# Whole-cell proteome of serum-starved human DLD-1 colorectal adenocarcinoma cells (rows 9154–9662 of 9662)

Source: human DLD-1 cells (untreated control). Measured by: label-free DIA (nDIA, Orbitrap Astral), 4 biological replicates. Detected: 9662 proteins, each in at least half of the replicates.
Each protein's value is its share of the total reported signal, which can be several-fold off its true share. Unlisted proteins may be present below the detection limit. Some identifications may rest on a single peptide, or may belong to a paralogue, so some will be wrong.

SARAF [Q96BY9]: 1.4 ppm; CARD8 [Q9Y2G2]: 1.4 ppm; MR1 [Q95460]: 1.4 ppm; TPGS2 [Q68CL5]: 1.4 ppm; ZBTB3 [Q9H5J0]: 1.4 ppm; DESI2 [Q9BSY9]: 1.4 ppm; TMOD2 [Q9NZR1]: 1.4 ppm; RBMXL2 [O75526]: 1.4 ppm; MEGF8 [Q7Z7M0]: 1.4 ppm; ZNRF1 [Q8ND25]: 1.4 ppm; ZXDB [P98169]: 1.4 ppm; TCAIM [Q8N3R3]: 1.4 ppm; FAM219A [Q8IW50]: 1.4 ppm; ZKSCAN4 [Q969J2]: 1.4 ppm; CXCL16 [Q9H2A7]: 1.4 ppm; TRAF1 [Q13077]: 1.4 ppm; CCHCR1 [Q8TD31]: 1.3 ppm; METTL22 [Q9BUU2]: 1.3 ppm; RNF39 [Q9H2S5]: 1.3 ppm; KRTCAP3 [Q53RY4]: 1.3 ppm.
ZNF710 [Q8N1W2]: 1.3 ppm; CCNF [P41002]: 1.3 ppm; LHX3 [Q9UBR4]: 1.3 ppm; ATP8A2 [Q9NTI2]: 1.3 ppm; SANBR [Q6NSI8]: 1.3 ppm; ADCK5 [Q3MIX3]: 1.3 ppm; NAT9 [Q9BTE0]: 1.3 ppm; ADIPOR1 [Q96A54]: 1.3 ppm; HOXB7 [P09629]: 1.3 ppm; ZNF652 [Q9Y2D9]: 1.3 ppm; TFDP2 [Q14188]: 1.3 ppm; E4F1 [Q66K89]: 1.3 ppm; ZC3H6 [P61129]: 1.3 ppm; ARMC7 [Q9H6L4]: 1.3 ppm; RNF8 [O76064]: 1.3 ppm; BFAR [Q9NZS9]: 1.3 ppm; FAM25A/FAM25C/FAM25G [B3EWG3]: 1.3 ppm; CCNE1 [P24864]: 1.3 ppm; CCDC142 [Q17RM4]: 1.3 ppm; CRAMP1 [Q96RY5]: 1.3 ppm.
HOXB8 [P17481]: 1.3 ppm; STK40 [Q8N2I9]: 1.3 ppm; TTLL5 [Q6EMB2]: 1.3 ppm; ZNF335 [Q9H4Z2]: 1.3 ppm; REV1 [Q9UBZ9]: 1.3 ppm; GNA14 [O95837]: 1.3 ppm; GPX3 [P22352]: 1.3 ppm; EEIG1 [Q5T9C2]: 1.3 ppm; ACER3 [Q9NUN7]: 1.3 ppm; PARD3B [Q8TEW8]: 1.3 ppm; ADGRL2 [O95490]: 1.3 ppm; TIRAP [P58753]: 1.3 ppm; DCLK2 [Q8N568]: 1.3 ppm; KLHL21 [Q9UJP4]: 1.3 ppm; TROAP [Q12815]: 1.3 ppm; HEMK1 [Q9Y5R4]: 1.3 ppm; NFE2L1 [Q14494]: 1.3 ppm; ESCO1 [Q5FWF5]: 1.3 ppm; ZNF320 [A2RRD8]: 1.3 ppm; RGS19 [P49795]: 1.3 ppm.
TRMT12 [Q53H54]: 1.3 ppm; DCD [P81605]: 1.3 ppm; CYB5D2 [Q8WUJ1]: 1.3 ppm; CLCN4 [P51793]: 1.3 ppm; NMES1 [Q9C002]: 1.3 ppm; ZNF430 [Q9H8G1]: 1.3 ppm; SDHAF1 [A6NFY7]: 1.3 ppm; FEM1A [Q9BSK4]: 1.3 ppm; ZNF160 [Q9HCG1]: 1.3 ppm; RMND5B [Q96G75]: 1.3 ppm; RNF43 [Q68DV7]: 1.3 ppm; NRP2 [O60462]: 1.3 ppm; RNF167 [Q9H6Y7]: 1.3 ppm; ARHGEF3 [Q9NR81]: 1.3 ppm; ZNF254 [O75437]: 1.3 ppm; HPS4 [Q9NQG7]: 1.3 ppm; RNF146 [Q9NTX7]: 1.3 ppm; ZMYM5 [Q9UJ78]: 1.2 ppm; TMEM134 [Q9H6X4]: 1.2 ppm; FHDC1 [Q9C0D6]: 1.2 ppm.
ZNF584 [Q8IVC4]: 1.2 ppm; MLLT10 [P55197]: 1.2 ppm; KIF21B [O75037]: 1.2 ppm; C4orf46 [Q504U0]: 1.2 ppm; OTX1 [P32242]: 1.2 ppm; WHAMM [Q8TF30]: 1.2 ppm; CMC4 [P56277]: 1.2 ppm; ST3GAL2 [Q16842]: 1.2 ppm; BBS4 [Q96RK4]: 1.2 ppm; ASB7 [Q9H672]: 1.2 ppm; RASGRF2 [O14827]: 1.2 ppm; GPATCH2L [Q9NWQ4]: 1.2 ppm; POMT2 [Q9UKY4]: 1.2 ppm; TMEM39B [Q9GZU3]: 1.2 ppm; ZNF776 [Q68DI1]: 1.2 ppm; ALDH3B2 [P48448]: 1.2 ppm; HEXIM2 [Q96MH2]: 1.2 ppm; NEIL3 [Q8TAT5]: 1.2 ppm; MPZL3 [Q6UWV2]: 1.2 ppm; JDP2 [Q8WYK2]: 1.2 ppm.
ADCY7 [P51828]: 1.2 ppm; GTDC1 [Q4AE62]: 1.2 ppm; C11orf52 [Q96A22]: 1.2 ppm; ZNF852 [Q6ZMS4]: 1.2 ppm; SNRNP35 [Q16560]: 1.2 ppm; RWDD2A [Q9UIY3]: 1.2 ppm; MPND [Q8N594]: 1.2 ppm; SLC45A4 [Q5BKX6]: 1.2 ppm; DYNC2I1 [Q8WVS4]: 1.2 ppm; YIPF2 [Q9BWQ6]: 1.2 ppm; SPIN4 [Q56A73]: 1.2 ppm; DOK7 [Q18PE1]: 1.2 ppm; REXO5 [Q96IC2]: 1.2 ppm; TRMT10B [Q6PF06]: 1.2 ppm; UHMK1 [Q8TAS1]: 1.2 ppm; RFX2 [P48378]: 1.2 ppm; PRDM4 [Q9UKN5]: 1.2 ppm; KDM7A [Q6ZMT4]: 1.2 ppm; PABIR2 [Q7Z309]: 1.2 ppm; COL4A2 [P08572]: 1.1 ppm.
INO80D [Q53TQ3]: 1.1 ppm; MREG [Q8N565]: 1.1 ppm; PLEKHG2 [Q9H7P9]: 1.1 ppm; TPCN2 [Q8NHX9]: 1.1 ppm; PINK1 [Q9BXM7]: 1.1 ppm; ZC3H12A [Q5D1E8]: 1.1 ppm; LEF1 [Q9UJU2]: 1.1 ppm; ZNF721 [Q8TF20]: 1.1 ppm; SAYSD1 [Q9NPB0]: 1.1 ppm; MPHOSPH9 [Q99550]: 1.1 ppm; ADCY5 [O95622]: 1.1 ppm; CDC14A [Q9UNH5]: 1.1 ppm; RNF139 [Q8WU17]: 1.1 ppm; NIPA2 [Q8N8Q9]: 1.1 ppm; CHI3L1 [P36222]: 1.1 ppm; SLIT3 [O75094]: 1.1 ppm; NPHP4 [O75161]: 1.1 ppm; TOX2 [Q96NM4]: 1.1 ppm; KLF13 [Q9Y2Y9]: 1.1 ppm; PRICKLE3 [O43900]: 1.1 ppm.
HMGN3 [Q15651]: 1.1 ppm; FA2H [Q7L5A8]: 1.1 ppm; MEGF9 [Q9H1U4]: 1.1 ppm; ZDHHC8 [Q9ULC8]: 1.1 ppm; TMEM231 [Q9H6L2]: 1.1 ppm; IL13RA1 [P78552]: 1.1 ppm; IL27RA [Q6UWB1]: 1.1 ppm; CPEB4 [Q17RY0]: 1.1 ppm; ZNHIT1 [O43257]: 1.1 ppm; N4BP2L2 [Q92802]: 1.1 ppm; XRCC2 [O43543]: 1.1 ppm; FAM234B [A2RU67]: 1.1 ppm; FOXO1 [Q12778]: 1.1 ppm; ITGA8 [P53708]: 1.1 ppm; TMEM141 [Q96I45]: 1.1 ppm; MTERF2 [Q49AM1]: 1.1 ppm; PRELID3B [Q9Y3B1]: 1.1 ppm; TMEM14A [Q9Y6G1]: 1.1 ppm; GPD1 [P21695]: 1.1 ppm; ZNF888 [P0CJ79]: 1.1 ppm.
GRK5 [P34947]: 1.1 ppm; MICB [Q29980]: 1.1 ppm; MTLN [Q8NCU8]: 1.1 ppm; KLHL2 [O95198]: 1.1 ppm; INPP5E [Q9NRR6]: 1.1 ppm; RTKN2 [Q8IZC4]: 1.1 ppm; CEP112 [Q8N8E3]: 1.1 ppm; MFSD14A [Q96MC6]: 1.1 ppm; SLC25A26 [Q70HW3]: 1.1 ppm; TNFSF15 [O95150]: 1.1 ppm; DZIP3 [Q86Y13]: 1.1 ppm; PSEN2 [P49810]: 1.1 ppm; ZBTB49 [Q6ZSB9]: 1.1 ppm; ACY3 [Q96HD9]: 1.1 ppm; FERMT3 [Q86UX7]: 1.1 ppm; HILPDA [Q9Y5L2]: 1 ppm; FANCC [Q00597]: 1 ppm; SNAPC3 [Q92966]: 1 ppm; SMIM15 [Q7Z3B0]: 1 ppm; BBS1 [Q8NFJ9]: 1 ppm.
CCDC68 [Q9H2F9]: 1 ppm; HARBI1 [Q96MB7]: 1 ppm; TMEM184B [Q9Y519]: 1 ppm; ARHGEF37 [A1IGU5]: 1 ppm; ZSWIM6 [Q9HCJ5]: 1 ppm; SPA17 [Q15506]: 1 ppm; RNF121 [Q9H920]: 1 ppm; COL1A2 [P08123]: 1 ppm; KCTD2 [Q14681]: 1 ppm; BCAS1 [O75363]: 1 ppm; ZNF76 [P36508]: 1 ppm; BMPR1A [P36894]: 1 ppm; TXLNGY [Q9BZA5]: 1 ppm; HSD11B2 [P80365]: 1 ppm; ATXN7L3 [Q14CW9]: 1 ppm; MSANTD7 [A0A1W2PQ72]: 1 ppm; STOML1 [Q9UBI4]: 1 ppm; MSH5 [O43196]: 0.99 ppm; LEPROT [O15243]: 0.99 ppm; SMIM1 [B2RUZ4]: 0.99 ppm.
ZNF16 [P17020]: 0.98 ppm; CEP162 [Q5TB80]: 0.98 ppm; ZNF276 [Q8N554]: 0.98 ppm; ARHGAP24 [Q8N264]: 0.98 ppm; JARID2 [Q92833]: 0.98 ppm; MKRN3 [Q13064]: 0.98 ppm; PGBD2 [Q6P3X8]: 0.97 ppm; ZNF358 [Q9NW07]: 0.97 ppm; RFXANK [O14593]: 0.97 ppm; ZNF85 [Q03923]: 0.97 ppm; ZNF408 [Q9H9D4]: 0.97 ppm; OTUD3 [Q5T2D3]: 0.96 ppm; SAMD5 [Q5TGI4]: 0.96 ppm; NAPB [Q9H115]: 0.96 ppm; C5orf34 [Q96MH7]: 0.96 ppm; ZNF618 [Q5T7W0]: 0.96 ppm; HELQ [Q8TDG4]: 0.95 ppm; ZNF197 [O14709]: 0.95 ppm; ZNF12 [P17014]: 0.95 ppm; WBP1L [Q9NX94]: 0.94 ppm.
MTTP [P55157]: 0.94 ppm; ZNF174 [Q15697]: 0.94 ppm; MIB2 [Q96AX9]: 0.94 ppm; CABLES2 [Q9BTV7]: 0.94 ppm; HDAC10 [Q969S8]: 0.94 ppm; ZNF224 [Q9NZL3]: 0.94 ppm; ELF4 [Q99607]: 0.93 ppm; FAM219B [Q5XKK7]: 0.93 ppm; CITED2 [Q99967]: 0.93 ppm; ZNF732 [B4DXR9]: 0.93 ppm; BBS9 [Q3SYG4]: 0.93 ppm; STON2 [Q8WXE9]: 0.92 ppm; ZNF354A [O60765]: 0.91 ppm; ZNF624 [Q9P2J8]: 0.91 ppm; IRAK2 [O43187]: 0.9 ppm; KCNK5 [O95279]: 0.9 ppm; MCPH1 [Q8NEM0]: 0.9 ppm; ANKH [Q9HCJ1]: 0.9 ppm; STX11 [O75558]: 0.9 ppm; USP35 [Q9P2H5]: 0.9 ppm.
ZNF32 [P17041]: 0.9 ppm; GLI4 [P10075]: 0.89 ppm; C12orf60 [Q5U649]: 0.89 ppm; IFT43 [Q96FT9]: 0.89 ppm; LRFN1 [Q9P244]: 0.89 ppm; GSTO2 [Q9H4Y5]: 0.89 ppm; NDFIP2 [Q9NV92]: 0.89 ppm; OSGIN1 [Q9UJX0]: 0.89 ppm; PLCXD1 [Q9NUJ7]: 0.88 ppm; TIAM1 [Q13009]: 0.88 ppm; PPP2R5B [Q15173]: 0.87 ppm; ZNF724 [A8MTY0]: 0.87 ppm; SSR2 [P43308]: 0.87 ppm; CEBPD [P49716]: 0.87 ppm; SNX21 [Q969T3]: 0.87 ppm; OSER1 [Q9NX31]: 0.87 ppm; PLEK [P08567]: 0.87 ppm; HIPK3 [Q9H422]: 0.87 ppm; OVOL2 [Q9BRP0]: 0.87 ppm; ZNF708 [P17019]: 0.86 ppm.
EEF1AKMT1 [Q8WVE0]: 0.86 ppm; ABCB11 [O95342]: 0.85 ppm; CREB3L2 [Q70SY1]: 0.85 ppm; AKNA [Q7Z591]: 0.85 ppm; SH3PXD2A [Q5TCZ1]: 0.84 ppm; FAM117A [Q9C073]: 0.84 ppm; ZFAT [Q9P243]: 0.84 ppm; CLSTN3 [Q9BQT9]: 0.84 ppm; USP18 [Q9UMW8]: 0.84 ppm; ABHD17C [Q6PCB6]: 0.83 ppm; RNF4 [P78317]: 0.83 ppm; DUS4L [O95620]: 0.82 ppm; PHTF2 [Q8N3S3]: 0.82 ppm; KCNQ1 [P51787]: 0.82 ppm; MSX1 [P28360]: 0.81 ppm; IL10RB [Q08334]: 0.81 ppm; SH2B2 [O14492]: 0.81 ppm; TTC31 [Q49AM3]: 0.81 ppm; BTBD7 [Q9P203]: 0.8 ppm; TTLL4 [Q14679]: 0.8 ppm.
PRR9 [Q5T870]: 0.8 ppm; RAB11FIP3 [O75154]: 0.8 ppm; ZNF124 [Q15973]: 0.8 ppm; ZNF426 [Q9BUY5]: 0.8 ppm; KRTDAP [P60985]: 0.79 ppm; ZNF417 [Q8TAU3]: 0.79 ppm; TRAF5 [O00463]: 0.79 ppm; TEX15 [Q9BXT5]: 0.79 ppm; ZNF552 [Q9H707]: 0.79 ppm; MBD6 [Q96DN6]: 0.79 ppm; CRY1 [Q16526]: 0.79 ppm; TMTC4 [Q5T4D3]: 0.78 ppm; GLS2 [Q9UI32]: 0.78 ppm; ARNT2 [Q9HBZ2]: 0.78 ppm; NIPAL3 [Q6P499]: 0.78 ppm; ILDR1 [Q86SU0]: 0.77 ppm; RNF145 [Q96MT1]: 0.77 ppm; ACBD4 [Q8NC06]: 0.77 ppm; RGPD2 [P0DJD1]: 0.77 ppm; NETO2 [Q8NC67]: 0.77 ppm.
ZNF44 [P15621]: 0.77 ppm; RILPL2 [Q969X0]: 0.77 ppm; MYBL1 [P10243]: 0.77 ppm; GPR155 [Q7Z3F1]: 0.76 ppm; YBX2 [Q9Y2T7]: 0.76 ppm; BPIFB1 [Q8TDL5]: 0.76 ppm; AMDHD1 [Q96NU7]: 0.76 ppm; SRD5A1 [P18405]: 0.76 ppm; ZSCAN31 [Q96LW9]: 0.76 ppm; TSNARE1 [Q96NA8]: 0.76 ppm; HIF1A [Q16665]: 0.75 ppm; SLC39A9 [Q9NUM3]: 0.74 ppm; GUCD1 [Q96NT3]: 0.74 ppm; TMPRSS2 [O15393]: 0.74 ppm; VSIR [Q9H7M9]: 0.74 ppm; CCSER2 [Q9H7U1]: 0.74 ppm; TBC1D32 [Q96NH3]: 0.73 ppm; CSF1 [P09603]: 0.73 ppm; ITGB3BP [Q13352]: 0.73 ppm; ERCC6L2 [Q5T890]: 0.73 ppm.
CEP68 [Q76N32]: 0.73 ppm; FOXD1 [Q16676]: 0.73 ppm; NCKAP5L [Q9HCH0]: 0.72 ppm; TEN1 [Q86WV5]: 0.72 ppm; KITLG [P21583]: 0.72 ppm; NPTXR [O95502]: 0.72 ppm; FBXO41 [Q8TF61]: 0.72 ppm; CCDC34 [Q96HJ3]: 0.71 ppm; IFNAR1 [P17181]: 0.71 ppm; RBM48 [Q5RL73]: 0.71 ppm; FKTN [O75072]: 0.7 ppm; SFI1 [A8K8P3]: 0.7 ppm; RYK [P34925]: 0.7 ppm; RALGDS [Q12967]: 0.7 ppm; USP12 [O75317]: 0.69 ppm; NUDT13 [Q86X67]: 0.68 ppm; PALB2 [Q86YC2]: 0.67 ppm; ZNF219 [Q9P2Y4]: 0.67 ppm; PODN [Q7Z5L7]: 0.66 ppm; SEMA3F [Q13275]: 0.66 ppm.
TRIM8 [Q9BZR9]: 0.66 ppm; GSTA5 [Q7RTV2]: 0.66 ppm; ZNF664 [Q8N3J9]: 0.66 ppm; C4A [P0C0L4]: 0.65 ppm; RNF223 [E7ERA6]: 0.65 ppm; ZBTB5 [O15062]: 0.65 ppm; FAM174B [Q3ZCQ3]: 0.65 ppm; C1orf21 [Q9H246]: 0.64 ppm; TRPV3 [Q8NET8]: 0.64 ppm; SAP25 [Q8TEE9]: 0.64 ppm; ZFP90 [Q8TF47]: 0.64 ppm; EEIG2 [Q5T8I3]: 0.63 ppm; C16orf87 [Q6PH81]: 0.63 ppm; HYAL3 [O43820]: 0.62 ppm; PTPDC1 [A2A3K4]: 0.61 ppm; ZNF77 [Q15935]: 0.61 ppm; DEPTOR [Q8TB45]: 0.61 ppm; IMMP2L [Q96T52]: 0.61 ppm; AVPI1 [Q5T686]: 0.61 ppm; SPATA13 [Q96N96]: 0.6 ppm.
SYDE2 [Q5VT97]: 0.6 ppm; INPP5J [Q15735]: 0.6 ppm; ZNF202 [O95125]: 0.6 ppm; PLEKHG5 [O94827]: 0.59 ppm; ZNF142 [P52746]: 0.59 ppm; SLPI [P03973]: 0.59 ppm; XKR8 [Q9H6D3]: 0.59 ppm; FOXC1 [Q12948]: 0.58 ppm; RIN2 [Q8WYP3]: 0.58 ppm; HS6ST1 [O60243]: 0.57 ppm; PABPC1L [Q4VXU2]: 0.57 ppm; AKIRIN1 [Q9H9L7]: 0.56 ppm; HACE1 [Q8IYU2]: 0.56 ppm; HOXB5 [P09067]: 0.56 ppm; FOS [P01100]: 0.56 ppm; ZNF395 [Q9H8N7]: 0.56 ppm; LRMDA [Q9H2I8]: 0.56 ppm; ARL4A [P40617]: 0.55 ppm; ZNF7 [P17097]: 0.55 ppm; CHSY3 [Q70JA7]: 0.55 ppm.
MUC20 [Q8N307]: 0.55 ppm; CEP164 [Q9UPV0]: 0.55 ppm; SHANK2 [Q9UPX8]: 0.55 ppm; ZNF180 [Q9UJW8]: 0.55 ppm; SPPL3 [Q8TCT6]: 0.54 ppm; SLITRK2 [Q9H156]: 0.54 ppm; DGCR2 [P98153]: 0.54 ppm; E2F1 [Q01094]: 0.53 ppm; ZNF655 [Q8N720]: 0.52 ppm; TOB1 [P50616]: 0.52 ppm; CST6 [Q15828]: 0.52 ppm; ZNF275 [Q9NSD4]: 0.52 ppm; DENND1B [Q6P3S1]: 0.51 ppm; ZNF341 [Q9BYN7]: 0.49 ppm; ZBTB7C [A1YPR0]: 0.49 ppm; MOSPD3 [O75425]: 0.49 ppm; SLAMF6 [Q96DU3]: 0.48 ppm; TMEM139 [Q8IV31]: 0.48 ppm; JRK [O75564]: 0.48 ppm; FLG2 [Q5D862]: 0.47 ppm.
HSF2 [Q03933]: 0.47 ppm; PROM2 [Q8N271]: 0.47 ppm; COPZ2 [Q9P299]: 0.47 ppm; TIGD1 [Q96MW7]: 0.47 ppm; SLC2A8 [Q9NY64]: 0.46 ppm; VWA2 [Q5GFL6]: 0.46 ppm; IL20RA [Q9UHF4]: 0.46 ppm; ZDHHC12 [Q96GR4]: 0.46 ppm; DHRS4 [Q9BTZ2]: 0.46 ppm; ZNF239 [Q16600]: 0.45 ppm; INVS [Q9Y283]: 0.44 ppm; FREM3 [P0C091]: 0.44 ppm; ZNF551 [Q7Z340]: 0.44 ppm; HOXD3 [P31249]: 0.43 ppm; CCSAP [Q6IQ19]: 0.42 ppm; GAS8 [O95995]: 0.42 ppm; SS18L1 [O75177]: 0.42 ppm; BMAL2 [Q8WYA1]: 0.42 ppm; PPRC1 [Q5VV67]: 0.42 ppm; TULP4 [Q9NRJ4]: 0.41 ppm.
ACOT2 [P49753]: 0.4 ppm; PYROXD2 [Q8N2H3]: 0.39 ppm; TRIM16L [Q309B1]: 0.39 ppm; EGLN2 [Q96KS0]: 0.38 ppm; TMEM98 [Q9Y2Y6]: 0.37 ppm; PPM1K [Q8N3J5]: 0.37 ppm; TFR2 [Q9UP52]: 0.37 ppm; NICOL1 [Q5BLP8]: 0.36 ppm; CRYAA [P02489]: 0.36 ppm; PIP5K1B [O14986]: 0.36 ppm; IRF1 [P10914]: 0.34 ppm; TSPYL4 [Q9UJ04]: 0.34 ppm; ZNF709 [Q8N972]: 0.34 ppm; CRACD [Q6ZU35]: 0.33 ppm; DAZAP2 [Q15038]: 0.33 ppm; MYO18B [Q8IUG5]: 0.33 ppm; ZNF557 [Q8N988]: 0.33 ppm; FAM200A [Q8TCP9]: 0.32 ppm; ETS1 [P14921]: 0.32 ppm; HINFP [Q9BQA5]: 0.32 ppm.
ZNF628 [Q5EBL2]: 0.32 ppm; FAM193B [Q96PV7]: 0.32 ppm; NEMP2 [A6NFY4]: 0.31 ppm; USP27X [A6NNY8]: 0.31 ppm; PPM1J [Q5JR12]: 0.3 ppm; ORAI1 [Q96D31]: 0.3 ppm; VWA1 [Q6PCB0]: 0.3 ppm; ZBTB45 [Q96K62]: 0.3 ppm; ZNF746 [Q6NUN9]: 0.29 ppm; MKS1 [Q9NXB0]: 0.29 ppm; HOXA5 [P20719]: 0.28 ppm; ZNF765 [Q7L2R6]: 0.28 ppm; NRBP2 [Q9NSY0]: 0.28 ppm; ZSCAN5A [Q9BUG6]: 0.28 ppm; SLC25A42 [Q86VD7]: 0.27 ppm; FBXW7 [Q969H0]: 0.27 ppm; SPSB3 [Q6PJ21]: 0.26 ppm; SLC48A1 [Q6P1K1]: 0.26 ppm; BIN2 [Q9UBW5]: 0.26 ppm; SNRPG [P62308]: 0.25 ppm.
CRYBB3 [P26998]: 0.24 ppm; RXFP1 [Q9HBX9]: 0.24 ppm; PPP1R15A [O75807]: 0.23 ppm; KIF24 [Q5T7B8]: 0.22 ppm; ZNF503 [Q96F45]: 0.22 ppm; ZKSCAN2 [Q63HK3]: 0.21 ppm; ZNF442 [Q9H7R0]: 0.21 ppm; B4GALT2 [O60909]: 0.2 ppm; E2F7 [Q96AV8]: 0.2 ppm; MYZAP [P0CAP1]: 0.2 ppm; KIAA1328 [Q86T90]: 0.2 ppm; PMAIP1 [Q13794]: 0.19 ppm; CREBZF [Q9NS37]: 0.19 ppm; DET1 [Q7L5Y6]: 0.19 ppm; PPP1R14D [Q9NXH3]: 0.19 ppm; DOK4 [Q8TEW6]: 0.18 ppm; CCDC149 [Q6ZUS6]: 0.17 ppm; ZRANB1 [Q9UGI0]: 0.16 ppm; ODAD4 [Q96NG3]: 0.16 ppm; PIEZO2 [Q9H5I5]: 0.16 ppm.
SEMA5B [Q9P283]: 0.15 ppm; PCED1B [Q96HM7]: 0.15 ppm; RARB [P10826]: 0.15 ppm; LDLRAD3 [Q86YD5]: 0.14 ppm; COA5 [Q86WW8]: 0.14 ppm; ZNF594 [Q96JF6]: 0.13 ppm; ZNF580 [Q9UK33]: 0.13 ppm; ZSWIM3 [Q96MP5]: 0.12 ppm; KLF9 [Q13886]: 0.12 ppm; RNF111 [Q6ZNA4]: 0.12 ppm; THAP10 [Q9P2Z0]: 0.12 ppm; ZNF45 [Q02386]: 0.12 ppm; C22orf39 [Q6P5X5]: 0.11 ppm; ZNF35 [P13682]: 0.11 ppm; INTU [Q9ULD6]: 0.092 ppm; ERMARD [Q5T6L9]: 0.087 ppm; CRTAM [O95727]: 0.082 ppm; ZBED3 [Q96IU2]: 0.081 ppm; RPS6KA6 [Q9UK32]: 0.069 ppm; TENT5C [Q5VWP2]: 0.066 ppm.
CTNND2 [Q9UQB3]: 0.055 ppm; ZNF484 [Q5JVG2]: 0.048 ppm; NAIF1 [Q69YI7]: 0.045 ppm; F11 [P03951]: 0.042 ppm; ZNF205 [O95201]: 0.038 ppm; ZNF319 [Q9P2F9]: 0.036 ppm; C8orf76 [Q96K31]: 0.021 ppm; CFAP99 [D6REC4]: 0.016 ppm; ZNF674 [Q2M3X9]: 0.014 ppm.